**pak1 – non-specific serine/threonine protein kinase, Danio rerio**

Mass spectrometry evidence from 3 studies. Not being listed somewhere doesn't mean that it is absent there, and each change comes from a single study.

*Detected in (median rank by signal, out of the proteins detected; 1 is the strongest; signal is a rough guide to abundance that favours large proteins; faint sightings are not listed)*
PAC2 cells: rank 2000 of 6400 (1 study)
larva: rank 3300 of 6000 (1 study)
embryo: rank 4500 of 7700 (1 study)